== Homo sapiens PCF11 (Pre-mRNA cleavage complex 2 protein Pcf11) (entries 1 to 254 of 509) ==

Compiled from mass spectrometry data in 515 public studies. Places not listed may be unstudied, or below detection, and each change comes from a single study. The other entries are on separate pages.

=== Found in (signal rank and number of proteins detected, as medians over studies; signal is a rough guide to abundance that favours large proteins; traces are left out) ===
H460 cells  no. 340 of 6500 (1 study)
D283 Med cells  no. 700 of 9600 (1 study)
JJN-3 cells  no. 1100 of 8400 (1 study)
MEL202 R625G-DEG cells  no. 1100 of 7900 (1 study)
NCI-H929 cells  no. 1100 of 8500 (1 study)
EBC-1 cells  no. 1100 of 7100 (1 study)
RC-K8 cells  no. 1200 of 7800 (1 study)
OCI-Ly1 cells  no. 1300 of 7900 (1 study)
KBM-7 cells  no. 1400 of 7500 (1 study)
cancer cell lines  no. 1300 of 6900 (2 studies, 1000 to 1600)
NCI-H1568 cells  no. 1400 of 7200 (1 study)
embryoid bodies  no. 1500 of 7200 (1 study)
T-ALL cells  no. 1500 of 7500 (1 study)
naive pluripotent stem cells  no. 1200 of 4300 (1 study)
NALM-6 cells  no. 1700 of 8100 (1 study)
BT-20 cells  no. 1800 of 8100 (1 study)
peripheral blood mononuclear cells  no. 1700 of 5900 (3 studies, 1400 to 3300)
hESC-derived organoids  no. 1900 of 7200 (1 study)
cortical plate  no. 1100 of 2600 (1 study)
renal proximal tubular epithelial cells  no. 1900 of 7500 (1 study)
iPSC-derived neural cells  no. 2100 of 8300 (1 study)
embryonic stem cells  no. 2000 of 8000 (4 studies, 1800 to 2800)
KYSE-270 cells  no. 2100 of 8300 (1 study)
HEL cells  no. 1700 of 5500 (1 study)
endothelial colony forming cells  no. 2100 of 8300 (1 study)
renal proximal tubular epithelial cells (Homo sapiens with BK polyomavirus)  no. 2000 of 7500 (1 study)
HaCaT cells (Homo sapiens with Human alphaherpesvirus 1)  no. 1800 of 5800 (1 study)
MOLT-4 cells  no. 1800 of 5600 (2 studies, 1600 to 1900)
HFFF2 cells (Homo sapiens with Human betaherpesvirus 5)  no. 1900 of 6800 (1 study)
ventricular zone  no. 1200 of 2600 (1 study)
cervical squamous cell carcinoma cells  no. 1900 of 6300 (1 study)
1321N1 cells  no. 2500 of 11000 (1 study)
osteosarcoma cells  no. 2100 of 7100 (1 study)
LS180 cells  no. 2600 of 11000 (1 study)
iPSC-derived neuronal cells  no. 2200 of 7600 (1 study)
MIA PaCa-2 cells  no. 2000 of 6500 (6 studies, 650 to 4800)
giant cell tumor of bone cells  no. 2100 of 7000 (1 study)
SK-MEL-28 cells  no. 2700 of 11000 (1 study)
SU.86.86 cells  no. 2300 of 7900 (1 study)
fibroblasts (Homo sapiens with Human betaherpesvirus 5)  no. 2200 of 6900 (1 study)
TIG-3 cells  no. 2200 of 6700 (1 study)
osteoblasts  no. 2200 of 7100 (1 study)
Flp-In T-REx 293 cells  no. 2500 of 8300 (1 study)
mammary xenograft tumor (Homo sapiens with Mus musculus)  no. 2500 of 8100 (1 study)
Ewing sarcoma xenograft tumors (Homo sapiens with Mus musculus)  no. 2000 of 5600 (1 study)
BLM cells  no. 2400 of 7700 (1 study)
HEK293T cells (Homo sapiens with Severe acute respiratory syndrome coronavirus 2)  no. 2000 of 5200 (1 study)
pancreas  no. 2200 of 6200 (1 study)
OCI-AML3 cells  no. 2000 of 5200 (2 studies, 1600 to 2400)
bone marrow plasma cells  no. 2200 of 5900 (1 study)
COR-L24 cells  no. 2600 of 8500 (1 study)
CD34+ hematopoietic stem/progenitor cells  no. 2400 of 7000 (1 study)
NB1 cells  no. 2600 of 8300 (2 studies, 1600 to 3600)
mesenchymal stem cells  no. 2400 of 6900 (2 studies, 1500 to 3200)
urothelial cells (Homo sapiens with BK polyomavirus)  no. 2500 of 7500 (1 study)
451Lu cells  no. 1800 of 4000 (1 study)
HFFF-TERT fibroblasts (Homo sapiens with Human betaherpesvirus 5)  no. 2400 of 7000 (2 studies, 2100 to 2700)
prostate cancer cells  no. 2400 of 7100 (3 studies, 1200 to 3300)
urothelial cells  no. 2500 of 7500 (1 study)
bone marrow mesenchymal stem cells  no. 2400 of 7100 (1 study)
Jurkat cells  no. 2400 of 6500 (15 studies, middle half 1900 to 3000)
foreskin fibroblasts  no. 2500 of 7200 (1 study)
stem cell-derived cerebral organoids  no. 2200 of 5600 (1 study)
SH-SY5Y cells  no. 2600 of 7500 (11 studies, middle half 2400 to 3400)
22Rv1 cells  no. 2300 of 6200 (2 studies, 1800 to 2900)
Huh7 cells (Homo sapiens with MERS coronavirus)  no. 2500 of 6900 (1 study)
LNCaP AI cells  no. 2500 of 6700 (1 study)
cancer-associated fibroblasts  no. 2400 of 6400 (1 study)
SCC13 cells  no. 2000 of 4400 (1 study)
MCF7 and T47D cells  no. 2600 of 7400 (1 study)
NT2 cells  no. 2400 of 6100 (2 studies, 1400 to 3300)
VCaP cells  no. 2400 of 6300 (2 studies, 2000 to 2900)
fibroblasts (Homo sapiens with human cytomegalovirus)  no. 2500 of 6600 (1 study)
cultured cancer cells  no. 2800 of 8300 (1 study)
TT cells  no. 2800 of 8100 (1 study)
LS1034 cells  no. 2700 of 7900 (1 study)
KG-1a cells  no. 2400 of 6000 (1 study)
OE33 cells  no. 2300 of 5500 (1 study)
UM-UC-3 cells  no. 2300 of 5200 (1 study)
A549 cells (Homo sapiens with Influenza A virus)  no. 2700 of 7100 (4 studies, 1400 to 3200)
EOL-1 cells  no. 2400 of 5900 (1 study)
ML-2 cells  no. 2400 of 5800 (1 study)
HFFF-TERT fibroblasts (Homo sapiens with human cytomegalovirus)  no. 2700 of 7300 (1 study)
Kasumi-1 cells  no. 2200 of 4500 (3 studies, 1700 to 2300)
Ramos cells  no. 2400 of 5500 (4 studies, 1700 to 3100)
DLD-1 cells  no. 2900 of 7800 (4 studies, 1400 to 4500)
dermal fibroblasts  no. 2600 of 6300 (2 studies, 1100 to 4000)
HFFF2 cells  no. 2700 of 6700 (1 study)
JeKo-1 cells  no. 2400 of 5500 (1 study)
colorectal adenoma  no. 2600 of 6300 (2 studies, 210 to 5000)
OCI-AML2 cells  no. 2400 of 5200 (2 studies, 2100 to 2600)
OVCAR-8 cells  no. 2600 of 6300 (2 studies, 1800 to 3400)
GP2d cells  no. 2600 of 6200 (1 study)
Burkitt lymphoma tumor  no. 2300 of 4900 (1 study)
acute myeloid leukemia cells  no. 2200 of 4300 (1 study)
SIG-M5 cells  no. 2500 of 5800 (1 study)
MAST109 cells  no. 3100 of 8700 (1 study)
HaCaT cells  no. 2800 of 7100 (4 studies, 1900 to 4200)
THP-1 macrophages (Homo sapiens with Vaccinia virus)  no. 2800 of 7200 (1 study)
HPAC cells  no. 2600 of 6100 (1 study)
RS4;11 cells  no. 2600 of 5800 (1 study)
IMR-32 cells  no. 1900 of 3200 (1 study)
SK-MEL-147 cells  no. 3000 of 8000 (1 study)
ARPE-19 cells  no. 2700 of 6600 (2 studies, 2200 to 3200)
1BR3-hTERT cells  no. 2900 of 7400 (1 study)
ovarian clear cell carcinoma cells  no. 2600 of 6100 (1 study)
NB4 cells  no. 2600 of 6000 (1 study)
lymphoma cell lines  no. 3300 of 9100 (1 study)
Mast97 cells  no. 3200 of 8700 (1 study)
SK-OV-3 cells  no. 2100 of 3900 (1 study)
A549 cells (Homo sapiens with Simian adenovirus Y25 with Severe acute respiratory syndrome coronavirus 2)  no. 2700 of 6400 (1 study)
LNCaP cells  no. 3000 of 7800 (2 studies, 1600 to 4400)
pericytes (Homo sapiens with Severe acute respiratory syndrome coronavirus 2)  no. 2800 of 6500 (1 study)
HEL92.1.7 cells  no. 2600 of 5800 (1 study)
SW1990 cells  no. 2900 of 7000 (1 study)
AMO-1 cells  no. 2500 of 5300 (1 study)
SK-N-BE(2) cells (Homo sapiens with Human alphaherpesvirus 3)  no. 2600 of 5600 (1 study)
A2780 cells  no. 3000 of 7300 (1 study)
BeWo b30 cells  no. 2200 of 4000 (1 study)
granulosa cells  no. 2400 of 4600 (1 study)
LM2 cells  no. 3000 of 7400 (1 study)
WM239A cells  no. 3000 of 7200 (1 study)
KM12L4a cells  no. 2600 of 5600 (1 study)
PLB-985 cells  no. 2700 of 5900 (1 study)
colorectal cancer organoids  no. 2800 of 6200 (1 study)
Mono-Mac-6 cells  no. 2700 of 6000 (1 study)
UT-7 cells  no. 2700 of 5900 (1 study)
SD-1 cells  no. 2700 of 5700 (1 study)
HEK293T cells  no. 2900 of 6700 (22 studies, middle half 2300 to 3700)
THP-1 macrophages  no. 2800 of 6300 (2 studies, 2700 to 3000)
pericytes (Homo sapiens with Human immunodeficiency virus 1 with Severe acute respiratory syndrome coronavirus 2)  no. 2900 of 6500 (1 study)
KCNR cells  no. 3400 of 8700 (1 study)
OCI-AML5 cells  no. 2800 of 5900 (1 study)
NCI-H1975 cells  no. 3200 of 7900 (1 study)
MOLM-13 cells  no. 3200 of 7600 (2 studies, 2600 to 3700)
Ishikawa cells  no. 3000 of 6800 (1 study)
Huh7 cells (Homo sapiens with Severe acute respiratory syndrome coronavirus 2)  no. 3200 of 7600 (1 study)
LPS141 cells  no. 3300 of 8200 (1 study)
CD4+ T cells  no. 3200 of 7700 (2 studies, 3000 to 3400)
induced neurons  no. 3200 of 7800 (2 studies, 2600 to 3900)
THP-1 cells  no. 2800 of 5900 (8 studies, middle half 2200 to 3200)
293T cells (Homo sapiens with Severe acute respiratory syndrome coronavirus 2)  no. 3200 of 7600 (1 study)
293T cells  no. 3200 of 7600 (1 study)
U937 cells  no. 2800 of 5800 (5 studies, 1500 to 3400)
ME-1 cells  no. 2800 of 5800 (1 study)
OCI cells  no. 2000 of 2900 (1 study)
chronic lymphocytic leukemia cells  no. 2400 of 4000 (2 studies, 1900 to 2800)
NLF cells  no. 2300 of 3600 (1 study)
colorectal tumor  no. 3400 of 8000 (2 studies, 2200 to 4600)
NCI-H660 cells  no. 3700 of 9500 (1 study)
K562 cells  no. 3200 of 6900 (16 studies, middle half 2300 to 3500)
KM12 cells  no. 2800 of 5500 (2 studies, 2300 to 3400)
PL-21 cells  no. 2900 of 5700 (1 study)
HAP1 cells  no. 3200 of 7100 (9 studies, middle half 1500 to 3400)
Caco-2 cells  no. 3200 of 6800 (3 studies, 1600 to 3500)
MCF-7 cells  no. 3200 of 7000 (16 studies, middle half 2200 to 3700)
A549 cells  no. 3300 of 7300 (15 studies, middle half 2700 to 4200)
HLE-B3 cells  no. 2600 of 4600 (1 study)
SW620 cells  no. 3300 of 7300 (2 studies, 2800 to 3900)
A549 cells (Homo sapiens with Influenza B virus)  no. 2800 of 5300 (1 study)
SW480 and SW620 cells  no. 2300 of 3700 (1 study)
MM.1S cells  no. 3100 of 6400 (6 studies, 740 to 3600)
AML cells  no. 3000 of 6000 (3 studies, 2000 to 3500)
PNT1A cells  no. 2800 of 5300 (1 study)
T cells  no. 2800 of 5300 (2 studies, 2300 to 3300)
pericytes  no. 3100 of 6500 (1 study)
T24 cells  no. 3100 of 6400 (2 studies, 2000 to 4200)
induced pluripotent stem cells  no. 3400 of 7700 (12 studies, middle half 2400 to 3900)
MDA-MB-468 cells  no. 3200 of 6700 (3 studies, 3100 to 3700)
LP-1 cells  no. 3500 of 8100 (1 study)
HEK293 cells  no. 3300 of 7100 (30 studies, middle half 2600 to 4300)
TEX cells  no. 3200 of 6800 (1 study)
Caco-2 cells (Homo sapiens with Severe acute respiratory syndrome coronavirus 2)  no. 2800 of 5100 (4 studies, 2600 to 3600)
neural stem cells  no. 3600 of 8400 (2 studies, 3300 to 4000)
monocytes  no. 2300 of 3400 (1 study)
SET-2 cells  no. 3100 of 5900 (1 study)
MM6 cells  no. 3100 of 5900 (1 study)
U1 cells (Homo sapiens with Human immunodeficiency virus 1)  no. 3200 of 6400 (1 study)
SNU-C5 cells (Homo sapiens with Escherichia coli)  no. 3800 of 9100 (1 study)
RKO cells  no. 3400 of 7100 (4 studies, 1800 to 3800)
SW480 cells  no. 3300 of 6900 (7 studies, 1800 to 4500)
cerebral organoids  no. 3100 of 6100 (3 studies, 2900 to 4200)
memory T cells  no. 3000 of 5500 (1 study)
gastric cancer cell lines  no. 3500 of 7500 (1 study)
cultured breast cell line  no. 3400 of 6900 (1 study)
fibroblasts  no. 3500 of 7300 (3 studies, 3300 to 4900)
tumor  no. 3200 of 6200 (1 study)
OVCAR-3 cells  no. 3800 of 8700 (2 studies, 3700 to 3800)
fibroblasts (Homo sapiens with Murine respirovirus)  no. 3500 of 7300 (1 study)
A375 cells  no. 3300 of 6800 (5 studies, 850 to 4300)
iPSC-derived retinal pigment epithelium  no. 3500 of 7600 (1 study)
naive T cells  no. 3000 of 5400 (1 study)
HL-60 cells  no. 3100 of 5700 (3 studies, 1700 to 3200)
glioma stem cells  no. 3800 of 8500 (2 studies, 3100 to 4400)
A-498 cells  no. 3500 of 7400 (1 study)
AsPC-1 cells  no. 3400 of 6700 (1 study)
SK-N-BE(2) cells  no. 3300 of 6600 (2 studies, 2900 to 3700)
SNU-C5 cells  no. 3700 of 8000 (1 study)
KG-1 cells  no. 3200 of 6000 (1 study)
SUM159PT cells  no. 3300 of 6400 (3 studies, 2700 to 3600)
MV4-11 cells  no. 3400 of 6700 (5 studies, 1600 to 4600)
BT-474 cells  no. 3200 of 6100 (3 studies, 1600 to 3900)
HCT116 cells  no. 3400 of 6700 (16 studies, middle half 2700 to 4000)
synovial membrane  no. 3500 of 7000 (1 study)
Hs 578T cells  no. 3100 of 5500 (1 study)
breast  no. 3200 of 5900 (1 study)
OPM-2 cells  no. 3800 of 8100 (1 study)
NBL-S cells  no. 2600 of 3900 (1 study)
peripheral blood AML blasts  no. 3200 of 5500 (1 study)
A549-ACE2 cells  no. 3200 of 5700 (3 studies, 1900 to 3900)
dermal microvascular endothelial cells  no. 3500 of 6700 (2 studies, 2900 to 4000)
CD4+CCR6+ T cells  no. 3000 of 5000 (1 study)
A431 cells  no. 3800 of 8000 (2 studies, 3700 to 3900)
peripheral blood leukemia cells  no. 3200 of 5600 (3 studies, 3100 to 3200)
A549-hACE2 cells (Homo sapiens with Severe acute respiratory syndrome coronavirus 2)  no. 3500 of 6700 (1 study)
U2OS cells  no. 3700 of 7600 (7 studies, 2900 to 5600)
iPSC-derived cardiomyocytes  no. 4000 of 8600 (2 studies, 3800 to 4100)
aortic smooth muscle cells  no. 3100 of 5300 (1 study)
Merkel cell carcinoma xenograft tumor (Homo sapiens with Mus musculus)  no. 4400 of 11000 (1 study)
kidney tubular epithelial cells  no. 4200 of 9200 (1 study)
HFFF-TERT fibroblasts  no. 3600 of 6900 (2 studies)
K029A cells  no. 3500 of 6600 (1 study)
A549-hACE2 cells  no. 3600 of 6700 (1 study)
SKM-1 cells  no. 3400 of 6000 (1 study)
HFFF-TERT fibroblasts (Homo sapiens with Vaccinia virus)  no. 3600 of 6900 (2 studies)
SK-MEL-2 cells  no. 3900 of 8000 (1 study)
HT-29 cells  no. 4000 of 8300 (4 studies, 1600 to 4500)
RPMI-8226 cells  no. 3500 of 6200 (2 studies, 2600 to 4300)
Ewing sarcoma cells  no. 3800 of 7300 (1 study)
DAOY cells  no. 3700 of 7000 (1 study)
glioblastoma cells  no. 3700 of 7200 (1 study)
MDA-MB-231-LM2 cells  no. 3300 of 5600 (1 study)
SEM cells  no. 4000 of 8100 (1 study)
SK-MEL-239 cells  no. 3000 of 4700 (1 study)
iPSC-derived neurons  no. 3700 of 6900 (3 studies, 2900 to 3800)
QBI-293 cells  no. 3700 of 7000 (1 study)
N/TERT-1 keratinocytes  no. 3700 of 6900 (1 study)
PC-3 cells  no. 3900 of 7500 (4 studies, 2900 to 5700)
Calu-3 cells (Homo sapiens with Severe acute respiratory syndrome coronavirus 2)  no. 3900 of 7400 (3 studies, 3400 to 5200)
stem cell-derived islets  no. 3100 of 4700 (1 study)
iPSC-derived cardiac cells  no. 3700 of 6800 (1 study)
SNU-423 cells  no. 3700 of 6600 (1 study)
CD8+ CAR-T cells  no. 3600 of 6400 (1 study)
medulloblastoma  no. 4100 of 8200 (1 study)
GSC456 glioblastoma stem cells  no. 3800 of 7000 (1 study)
SK-BR-3 cells  no. 3400 of 5700 (2 studies, 3300 to 3600)
A549-ACE2 cells (Homo sapiens with Severe acute respiratory syndrome coronavirus 2)  no. 3400 of 5700 (3 studies, 1900 to 3800)
Huh7 cells (Homo sapiens with SARS coronavirus)  no. 3700 of 6500 (1 study)
AML blasts  no. 3200 of 5000 (1 study)
medulloblastoma tumor  no. 4200 of 8300 (1 study)
OV81.2 cells  no. 3900 of 7200 (1 study)
Panc 10.05 cells  no. 3400 of 5500 (1 study)
HUVEC  no. 4300 of 8500 (3 studies, 4200 to 5200)
MDA-MB-231 cells  no. 3700 of 6400 (13 studies, middle half 2700 to 4500)